Title: Proteins captured by anti-GFP versus control IgG pull-down from human HEK293T cells co-expressing mRFP-huntingtin exon 1 Q74 and GFP-tagged Arabidopsis SPP

HEK293T cells were co-transfected with an mRFP-tagged huntingtin exon 1 fragment carrying 74 glutamines and with GFP fused to Arabidopsis stromal processing peptidase (SPP). SPP is a chloroplast protease, here expressed without its transit peptide, that the study tested as a suppressor of polyQ aggregation. Lysates were immunoprecipitated with anti-GFP antibody or a control IgG.

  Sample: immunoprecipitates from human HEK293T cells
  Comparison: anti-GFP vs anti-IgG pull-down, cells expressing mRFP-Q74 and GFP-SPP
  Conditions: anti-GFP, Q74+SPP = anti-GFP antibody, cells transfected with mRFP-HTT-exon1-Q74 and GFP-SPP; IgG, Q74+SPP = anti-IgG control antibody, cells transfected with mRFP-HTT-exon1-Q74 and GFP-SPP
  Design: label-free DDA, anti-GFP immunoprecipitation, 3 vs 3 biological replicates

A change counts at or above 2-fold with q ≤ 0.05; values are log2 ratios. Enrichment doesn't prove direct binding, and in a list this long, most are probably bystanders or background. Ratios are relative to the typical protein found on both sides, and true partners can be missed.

Of 469 proteins tested, 115 were enriched.

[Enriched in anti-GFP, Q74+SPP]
Unconventional myosin-Id (MYO1D): +4.9; Isoleucine--tRNA ligase, cytoplasmic (IARS1): +4.6; RUN and FYVE domain-containing protein 1 (RUFY1): +4.4; Arginine--tRNA ligase, cytoplasmic (RARS1): +3.9; Bifunctional glutamate/proline--tRNA ligase (EPRS1): +3.3; Methionine--tRNA ligase, cytoplasmic (MARS1): +3.3; Lysine--tRNA ligase (KARS1): +3.2; Cytoplasmic dynein 1 heavy chain 1 (DYNC1H1): +3.1; Aminoacyl tRNA synthase complex-interacting multifunctional protein 1 (AIMP1): +2.6; Unconventional myosin-Ic (MYO1C): +2.6; Desmoglein-2 (DSG2): +2.6; Plectin (PLEC): +2.4; Angiomotin (AMOT): +2.4.
Serine/arginine-rich splicing factor 3 (SRSF3): +2.1; Bcl-2-associated transcription factor 1 (BCLAF1): +2.1; Unconventional myosin-Va (MYO5A): +2.0; Actin, alpha skeletal muscle (ACTA1/ACTC1/ACTG2/…): +1.9; Serine/arginine-rich splicing factor 7 (SRSF7): +1.9; Serine/arginine repetitive matrix protein 1 (SRRM1): +1.8; Tropomodulin-3 (TMOD3): +1.8; Unconventional myosin-Ib (MYO1B): +1.7; Helicase MOV-10 (MOV10): +1.7; RNA-binding protein RO60 (RO60): +1.7; Arginine and glutamate-rich protein 1 (ARGLU1): +1.6; Pre-mRNA-splicing factor SYF1 (XAB2): +1.6; Protein SREK1IP1 (SREK1IP1): +1.6.
Actin-related protein 2/3 complex subunit 2 (ARPC2): +1.6; Enhancer of rudimentary homolog (ERH): +1.5; SWI/SNF-related matrix-associated actin-dependent regulator of chromatin subfamily D member 1 (SMARCD1): +1.5; Aspartate--tRNA ligase, cytoplasmic (DARS1): +1.4; Thyroid hormone receptor-associated protein 3 (THRAP3): +1.4; Polyadenylate-binding protein 4 (PABPC4): +1.4; Pre-mRNA-splicing regulator WTAP (WTAP): +1.3; Small ribosomal subunit protein eS17 (RPS17): +1.3; Heterogeneous nuclear ribonucleoproteins A2/B1 (HNRNPA2B1): +1.3; Myosin-9 (MYH9): +1.3; Actin-related protein 2/3 complex subunit 4 (ARPC4): +1.3; Probable ATP-dependent RNA helicase DDX17 (DDX17): +1.3; Myosin light polypeptide 6 (MYL6): +1.3.
Pre-mRNA-splicing factor 38B (PRPF38B): +1.2; Calmodulin-3 (CALM3/CALM2/CALM1): +1.2; E3 ubiquitin-protein ligase RBBP6 (RBBP6): +1.2; Zinc finger CCHC domain-containing protein 17 (ZCCHC17): +1.2; Myosin-10 (MYH10): +1.2; BRD4-interacting chromatin-remodeling complex-associated protein (BICRA): +1.1; Splicing regulatory glutamine/lysine-rich protein 1 (SREK1): +1.1; Serine/arginine-rich splicing factor 1 (SRSF1): +1.1; Actin, cytoplasmic 1 (ACTB/ACTG1): +1.1; Multiple myeloma tumor-associated protein 2 (MMTAG2): +1.1; Transitional endoplasmic reticulum ATPase (VCP): +1.1; WD repeat-containing protein 1 (WDR1): +1.0; Nuclear mitotic apparatus protein 1 (NUMA1): +1.0.
Multifunctional protein CAD (CAD): +1.0.

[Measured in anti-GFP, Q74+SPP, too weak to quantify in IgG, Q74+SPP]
Centromere-associated protein E (CENPE): 3/3 replicates; Myosin regulatory light chain 12A (MYL12A/MYL12B): 3/3 replicates; Serine/arginine-rich splicing factor 10 (SRSF10): 3/3 replicates; Transcription initiation factor TFIID subunit 10 (TAF10): 3/3 replicates; mRNA-decapping enzyme 1B (DCP1B): 3/3 replicates; ATP-dependent RNA helicase DDX54 (DDX54): 3/3 replicates; Golgin subfamily A member 5 (GOLGA5): 3/3 replicates; EGFP-SPP: 3/3 replicates; Translation machinery-associated protein 16 (TMA16): 3/3 replicates; Histone deacetylase complex subunit SAP18 (SAP18): 3/3 replicates; Small nuclear ribonucleoprotein Sm D1 (SNRPD1): 3/3 replicates; TNF receptor-associated factor 6 (TRAF6): 3/3 replicates; DBIRD complex subunit ZNF326 (ZNF326): 3/3 replicates; Large ribosomal subunit protein uL14 (RPL23): 3/3 replicates; MYND-type zinc finger-containing chromatin reader ZMYND8 (ZMYND8): 3/3 replicates; SWI/SNF-related matrix-associated actin-dependent regulator of chromatin subfamily B member 1 (SMARCB1): 3/3 replicates; Drebrin (DBN1): 3/3 replicates; Splicing factor 3B subunit 5 (SF3B5): 3/3 replicates; Heterogeneous nuclear ribonucleoprotein A/B (HNRNPAB): 3/3 replicates; Glutamine--tRNA ligase (QARS1): 3/3 replicates.
Large ribosomal subunit protein eL22 (RPL22): 3/3 replicates; Nuclear cap-binding protein subunit 1 (NCBP1): 3/3 replicates; Small ribosomal subunit protein eS27 (RPS27): 3/3 replicates; Polypyrimidine tract-binding protein 1 (PTBP1): 3/3 replicates; Leucine--tRNA ligase, cytoplasmic (LARS1): 3/3 replicates; Tropomodulin-1 (TMOD1): 3/3 replicates; E3 ubiquitin-protein ligase Hakai (CBLL1): 3/3 replicates; Gelsolin (GSN): 3/3 replicates; Histone H1.0 (H1-0): 3/3 replicates; Histone H2A.V (H2AZ2/H2AZ1): 3/3 replicates; Zinc finger CCCH domain-containing protein 13 (ZC3H13): 3/3 replicates; Nuclear distribution protein nudE homolog 1 (NDE1): 3/3 replicates; Splicing factor 3A subunit 2 (SF3A2): 3/3 replicates; A-kinase anchor protein 9 (AKAP9): 3/3 replicates; ATP-binding cassette sub-family E member 1 (ABCE1): 3/3 replicates; B-cell CLL/lymphoma 7 protein family member A (BCL7A): 3/3 replicates; Zinc finger protein 592 (ZNF592): 3/3 replicates; Fatty acid synthase (FASN): 3/3 replicates; Nucleosome assembly protein 1-like 4 (NAP1L4): 3/3 replicates; Midkine (MDK): 3/3 replicates.
Insulin-like growth factor 2 mRNA-binding protein 3 (IGF2BP3): 3/3 replicates; Enhancer of mRNA-decapping protein 3 (EDC3): 3/3 replicates; Transcription intermediary factor 1-beta (TRIM28): 3/3 replicates; Probable ATP-dependent RNA helicase DDX20 (DDX20): 3/3 replicates; C-1-tetrahydrofolate synthase, cytoplasmic (MTHFD1): 3/3 replicates; Histidine-rich glycoprotein (HRG): 3/3 replicates; Lipoamide acyltransferase component of branched-chain alpha-keto acid dehydrogenase complex, mitochondrial (DBT): 3/3 replicates; Small ribosomal subunit protein eS7 (RPS7): 3/3 replicates; Protein arginine N-methyltransferase 1 (PRMT1): 3/3 replicates; Retinitis pigmentosa 9 protein (RP9): 3/3 replicates; Zinc finger protein 687 (ZNF687): 3/3 replicates; RNA-binding protein with serine-rich domain 1 (RNPS1): 3/3 replicates; Corepressor interacting with RBPJ 1 (CIR1): 3/3 replicates; Coronin-1C (CORO1C): 3/3 replicates; Inorganic pyrophosphatase (PPA1): 3/3 replicates; Mediator of RNA polymerase II transcription subunit 19 (MED19): 3/3 replicates; Transcription initiation factor TFIID subunit 9B (TAF9B): 3/3 replicates; Protein CASC3 (CASC3): 3/3 replicates; RuvB-like 1 (RUVBL1): 3/3 replicates; Scaffold attachment factor B2 (SAFB2): 3/3 replicates.
Glypican-4 (GPC4): 3/3 replicates; Gem-associated protein 4 (GEMIN4): 3/3 replicates.

RUFY1, an endosomal RUN and FYVE domain protein, is strongly enriched here and is also enriched whenever the SPP fusion is the bait. Aminoacyl-tRNA synthetases, myosins and SR splicing factors (SRSF1, SRSF3, SRSF7) fill much of the rest of the list. The synthetases and myosins are also captured with GFP alone, so they are likely background.